## AP2S1 (AP complex subunit sigma), Gallus gallus [A0A8V0YAC5]

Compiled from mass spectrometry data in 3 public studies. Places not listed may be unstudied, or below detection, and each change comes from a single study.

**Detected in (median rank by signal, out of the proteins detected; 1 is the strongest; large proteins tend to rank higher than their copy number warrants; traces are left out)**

• brain  no. 470 of 6300 (1 study)
• liver  no. 1400 of 5300 (1 study)
• embryonic fibroblasts  no. 1300 of 2300 (1 study)